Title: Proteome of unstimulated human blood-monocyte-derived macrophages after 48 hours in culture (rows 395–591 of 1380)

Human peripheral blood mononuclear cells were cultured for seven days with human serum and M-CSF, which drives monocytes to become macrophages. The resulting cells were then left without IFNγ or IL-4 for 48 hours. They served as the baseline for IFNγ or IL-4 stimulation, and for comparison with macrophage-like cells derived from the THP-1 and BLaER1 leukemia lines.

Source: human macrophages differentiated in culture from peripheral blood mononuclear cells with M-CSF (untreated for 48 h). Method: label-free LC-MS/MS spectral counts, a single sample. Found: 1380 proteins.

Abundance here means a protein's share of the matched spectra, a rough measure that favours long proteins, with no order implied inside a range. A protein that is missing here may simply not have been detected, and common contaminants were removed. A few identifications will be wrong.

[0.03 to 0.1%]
Medium-chain specific acyl-CoA dehydrogenase, mitochondrial (ACADM) [P11310]; Short-chain specific acyl-CoA dehydrogenase, mitochondrial (ACADS) [P16219]; Acetyl-CoA acetyltransferase, mitochondrial (ACAT1) [P24752]; Acetyl-CoA acetyltransferase, cytosolic (ACAT2) [Q9BWD1]; Actin, alpha skeletal muscle (ACTA1) [P68133]; Alpha-centractin (ACTR1A) [P61163]; Adhesion G protein-coupled receptor E5 (ADGRE5) [P48960]; Alkyldihydroxyacetonephosphate synthase, peroxisomal (AGPS) [O00116]; GTP:AMP phosphotransferase AK3, mitochondrial (AK3) [Q9UIJ7]; Aldehyde dehydrogenase family 16 member A1 (ALDH16A1) [Q8IZ83]; AMP deaminase 3 (AMPD3) [Q01432]; AP-2 complex subunit beta (AP2B1) [P63010]; Amyloid beta A4 precursor protein-binding family B member 1-interacting protein (APBB1IP) [Q7Z5R6]; Rho GTPase-activating protein 1 (ARHGAP1) [Q07960]; Actin-related protein 2/3 complex subunit 1B (ARPC1B) [O15143]; Endoplasmic reticulum transmembrane helix translocase (ATP13A1) [Q9HD20]; V-type proton ATPase subunit S1 (ATP6AP1) [Q15904].
B-cell receptor-associated protein 31 (BCAP31) [P51572]; Flavin reductase (NADPH) (BLVRB) [P30043]; Calpain small subunit 1 (CAPNS1) [P04632]; F-actin-capping protein subunit alpha-2 (CAPZA2) [P47755]; Platelet glycoprotein 4 (CD36) [P16671]; CD44 antigen (CD44) [P16070]; Hsp90 co-chaperone Cdc37 (CDC37) [Q16543]; Liver carboxylesterase 1 (CES1) [P23141]; Calcineurin B homologous protein 1 (CHP1) [Q99653]; Chloride intracellular channel protein 4 (CLIC4) [Q9Y696]; 2',3'-cyclic-nucleotide 3'-phosphodiesterase (CNP) [P09543]; Coatomer subunit gamma-1 (COPG1) [Q9Y678]; Coronin-1A (CORO1A) [P31146]; Coronin-1B (CORO1B) [Q9BR76]; Coactosin-like protein (COTL1) [Q14019]; Cytochrome c oxidase subunit 4 isoform 1, mitochondrial (COX4I1) [P13073]; Carnitine O-palmitoyltransferase 1, liver isoform (CPT1A) [P50416].
Src substrate cortactin (CTTN) [Q14247]; NADH-cytochrome b5 reductase 1 (CYB5R1) [Q9UHQ9]; Drebrin-like protein (DBNL) [Q9UJU6]; Dolichyl-diphosphooligosaccharide--protein glycosyltransferase 48 kDa subunit (DDOST) [P39656]; Probable ATP-dependent RNA helicase DDX17 (DDX17) [Q92841]; Dehydrogenase/reductase SDR family member 9 (DHRS9) [Q9BPW9]; Dihydrolipoyllysine-residue acetyltransferase component of pyruvate dehydrogenase complex, mitochondrial (DLAT) [P10515]; Dihydrolipoyl dehydrogenase, mitochondrial (DLD) [P09622]; Dihydrolipoyllysine-residue succinyltransferase component of 2-oxoglutarate dehydrogenase complex, mitochondrial (DLST) [P36957]; Dynamin-2 (DNM2) [P50570]; Elongation factor 1-delta (EEF1D) [P29692]; EF-hand domain-containing protein D2 (EFHD2) [Q96C19]; Eukaryotic translation initiation factor 2 subunit 1 (EIF2S1) [P05198]; Eukaryotic translation initiation factor 3 subunit D (EIF3D) [O15371]; Eukaryotic translation initiation factor 3 subunit E (EIF3E) [P60228]; Eukaryotic translation initiation factor 3 subunit F (EIF3F) [O00303]; Eukaryotic translation initiation factor 3 subunit L (EIF3L) [Q9Y262].
Eukaryotic translation initiation factor 5A-1 (EIF5A) [P63241]; Band 4.1-like protein 3 (EPB41L3) [Q9Y2J2]; Ena/VASP-like protein (EVL) [Q9UI08]; Fatty acid-binding protein 5 (FABP5) [Q01469]; Peptidyl-prolyl cis-trans isomerase FKBP3 (FKBP3) [Q00688]; Glutamine amidotransferase-like class 1 domain-containing protein 3, mitochondrial (GATD3) [P0DPI2]; Lactoylglutathione lyase (GLO1) [Q04760]; Guanine nucleotide-binding protein subunit alpha-13 (GNA13) [Q14344]; Glucosamine-6-phosphate deaminase 1 (GNPDA1) [P46926]; N-acetylglucosamine-6-sulfatase (GNS) [P15586]; Glutathione peroxidase 1 (GPX1) [P07203]; Growth factor receptor-bound protein 2 (GRB2) [P62993]; Glutathione reductase, mitochondrial (GSR) [P00390]; Glutathione S-transferase kappa 1 (GSTK1) [Q9Y2Q3]; Histone H4 (H4C1) [P62805]; GDH/6PGL endoplasmic bifunctional protein (H6PD) [O95479]; Hydroxyacyl-coenzyme A dehydrogenase, mitochondrial (HADH) [Q16836].
3-hydroxyisobutyryl-CoA hydrolase, mitochondrial (HIBCH) [Q6NVY1]; Hexokinase-2 (HK2) [P52789]; Heterogeneous nuclear ribonucleoprotein A1 (HNRNPA1) [P09651]; Heterogeneous nuclear ribonucleoprotein A3 (HNRNPA3) [P51991]; Heterogeneous nuclear ribonucleoproteins C1/C2 (HNRNPC) [P07910]; Heterogeneous nuclear ribonucleoprotein L (HNRNPL) [P14866]; Heterogeneous nuclear ribonucleoprotein U (HNRNPU) [Q00839]; Hippocalcin-like protein 1 (HPCAL1) [P37235]; Isocitrate dehydrogenase [NAD] subunit alpha, mitochondrial (IDH3A) [P50213]; Cation-independent mannose-6-phosphate receptor (IGF2R) [P11717]; Inosine-5'-monophosphate dehydrogenase 2 (IMPDH2) [P12268]; Inverted formin-2 (INF2) [Q27J81]; Integrin alpha-L (ITGAL) [P20701]; Kinesin light chain 1 (KLC1) [Q07866]; Kynureninase (KYNU) [Q16719]; L-lactate dehydrogenase B chain (LDHB) [P07195]; Galectin-9 (LGALS9) [O00182].
Protein ERGIC-53 (LMAN1) [P49257]; Lysophosphatidylcholine acyltransferase 2 (LPCAT2) [Q7L5N7]; Alpha-2-macroglobulin receptor-associated protein (LRPAP1) [P30533]; Leucine-rich repeat flightless-interacting protein 1 (LRRFIP1) [Q32MZ4]; Mitogen-activated protein kinase 1 (MAPK1) [P28482]; Mitogen-activated protein kinase 14 (MAPK14) [Q16539]; Matrin-3 (MATR3) [P43243]; [F-actin]-monooxygenase MICAL1 (MICAL1) [Q8TDZ2]; 55 kDa erythrocyte membrane protein (MPP1) [Q00013]; Protein LYRIC (MTDH) [Q86UE4]; Unconventional myosin-Ie (MYO1E) [Q12965]; Asparagine--tRNA ligase, cytoplasmic (NARS1) [O43776]; Nck-associated protein 1-like (NCKAP1L) [P55160]; BOS complex subunit NOMO1 (NOMO1) [Q15155]; N-acetylneuraminate lyase (NPL) [Q9BXD5]; Nucleophosmin (NPM1) [P06748]; Ubiquitin thioesterase OTUB1 (OTUB1) [Q96FW1].
Proliferation-associated protein 2G4 (PA2G4) [Q9UQ80]; Protein kinase C and casein kinase substrate in neurons protein 2 (PACSIN2) [Q9UNF0]; Poly(rC)-binding protein 1 (PCBP1) [Q15365]; Pyruvate dehydrogenase E1 component subunit alpha, somatic form, mitochondrial (PDHA1) [P08559]; Pyridoxal kinase (PDXK) [O00764]; Astrocytic phosphoprotein PEA-15 (PEA15) [Q15121]; Phosphatidylethanolamine-binding protein 1 (PEBP1) [P30086]; ATP-dependent 6-phosphofructokinase, liver type (PFKL) [P17858]; Phosphoglycerate mutase 1 (PGAM1) [P18669]; Phosphoglucomutase-1 (PGM1) [P36871]; Prohibitin 1 (PHB1) [P35232]; Prohibitin-2 (PHB2) [Q99623]; Phosphatidylinositol-binding clathrin assembly protein (PICALM) [Q13492]; Phosphatidylinositol transfer protein beta isoform (PITPNB) [P48739]; Presequence protease, mitochondrial (PITRM1) [Q5JRX3]; 1-phosphatidylinositol 4,5-bisphosphate phosphodiesterase beta-2 (PLCB2) [Q00722]; 5'-3' exonuclease PLD3 (PLD3) [Q8IV08].
Pleckstrin homology domain-containing family O member 2 (PLEKHO2) [Q8TD55]; NADPH--cytochrome P450 reductase (POR) [P16435]; Inorganic pyrophosphatase (PPA1) [Q15181]; Inorganic pyrophosphatase 2, mitochondrial (PPA2) [Q9H2U2]; Protein phosphatase 1 regulatory subunit 7 (PPP1R7) [Q15435]; Thioredoxin-dependent peroxide reductase, mitochondrial (PRDX3) [P30048]; Peroxiredoxin-5, mitochondrial (PRDX5) [P30044]; Prolyl endopeptidase (PREP) [P48147]; cAMP-dependent protein kinase type I-alpha regulatory subunit (PRKAR1A) [P10644]; cAMP-dependent protein kinase type II-alpha regulatory subunit (PRKAR2A) [P13861]; Protein kinase C delta type (PRKCD) [Q05655]; Prosaposin (PSAP) [P07602]; Proteasome subunit alpha type-1 (PSMA1) [P25786]; Proteasome subunit alpha type-2 (PSMA2) [P25787]; Proteasome subunit alpha type-5 (PSMA5) [P28066]; Proteasome subunit alpha type-6 (PSMA6) [P60900]; Proteasome subunit alpha type-7 (PSMA7) [O14818].
Proteasome subunit beta type-2 (PSMB2) [P49721]; 26S proteasome regulatory subunit 4 (PSMC1) [P62191]; 26S proteasome non-ATPase regulatory subunit 3 (PSMD3) [O43242]; 26S proteasome non-ATPase regulatory subunit 5 (PSMD5) [Q16401]; Tyrosine-protein phosphatase non-receptor type 1 (PTPN1) [P18031]; Ras-related protein Rab-10 (RAB10) [P61026]; Ras-related protein Rab-18 (RAB18) [Q9NP72]; Ras-related protein Rab-2A (RAB2A) [P61019]; Small ribosomal subunit protein RACK1 (RACK1) [P63244]; UV excision repair protein RAD23 homolog B (RAD23B) [P54727]; Ras-related protein Rap-2b (RAP2B) [P61225]; Reticulocalbin-1 (RCN1) [Q15293]; Ribonuclease inhibitor (RNH1) [P13489]; Protein XRP2 (RP2) [O75695]; Large ribosomal subunit protein uL1 (RPL10A) [P62906]; Large ribosomal subunit protein uL11 (RPL12) [P30050]; Large ribosomal subunit protein uL23 (RPL23A) [P62750].
Large ribosomal subunit protein uL18 (RPL5) [P46777]; Large ribosomal subunit protein uL30 (RPL7) [P18124]; Large ribosomal subunit protein uL10 (RPLP0) [P05388]; Small ribosomal subunit protein uS13 (RPS18) [P62269]; Small ribosomal subunit protein uS4 (RPS9) [P46781]; Small ribosomal subunit protein uS2 (RPSA) [P08865]; Reticulon-4 (RTN4) [Q9NQC3]; RUN and FYVE domain-containing protein 1 (RUFY1) [Q96T51]; Serine--tRNA ligase, cytoplasmic (SARS1) [P49591]; Succinate dehydrogenase [ubiquinone] flavoprotein subunit, mitochondrial (SDHA) [P31040]; Vesicle-trafficking protein SEC22b (SEC22B) [O75396]; Septin-2 (SEPTIN2) [Q15019]; Septin-7 (SEPTIN7) [Q16181]; Serpin B6 (SERPINB6) [P35237]; Splicing factor, proline- and glutamine-rich (SFPQ) [P23246]; Shootin-1 (SHTN1) [A0MZ66]; Src kinase-associated phosphoprotein 2 (SKAP2) [O75563].
Solute carrier family 25 member 3 (SLC25A3) [Q00325]; Amino acid transporter heavy chain SLC3A2 (SLC3A2) [P08195]; Sorting nexin-1 (SNX1) [Q13596]; Sorting nexin-5 (SNX5) [Q9Y5X3]; Sorting nexin-6 (SNX6) [Q9UNH7]; Serine/arginine-rich splicing factor 1 (SRSF1) [Q07955]; Signal transducer and activator of transcription 5A (STAT5A) [P42229]; Serine/threonine-protein kinase 10 (STK10) [O94804]; Thioredoxin-related transmembrane protein 1 (TMX1) [Q9H3N1]; Tumor protein D54 (TPD52L2) [O43399]; E3 ubiquitin/ISG15 ligase TRIM25 (TRIM25) [Q14258]; Transient receptor potential cation channel subfamily V member 2 (TRPV2) [Q9Y5S1]; Thioredoxin reductase 1, cytoplasmic (TXNRD1) [Q16881]; UDP-N-acetylhexosamine pyrophosphorylase-like protein 1 (UAP1L1) [Q3KQV9]; Ubiquitin-ribosomal protein eL40 fusion protein (UBA52) [P62987]; Ubiquitin-like modifier-activating enzyme 6 (UBA6) [A0AVT1]; General vesicular transport factor p115 (USO1) [O60763].
Protein VAC14 homolog (VAC14) [Q08AM6]; Non-selective voltage-gated ion channel VDAC2 (VDAC2) [P45880]; Vacuolar protein sorting-associated protein 29 (VPS29) [Q9UBQ0]; Xaa-Pro aminopeptidase 1 (XPNPEP1) [Q9NQW7]; Exportin-1 (XPO1) [O14980]; Y-box-binding protein 1 (YBX1) [P67809]; 14-3-3 protein gamma (YWHAG) [P61981]; 14-3-3 protein zeta/delta (YWHAZ) [P63104]; CAAX prenyl protease 1 homolog (ZMPSTE24) [O75844]; Zyxin (ZYX) [Q15942].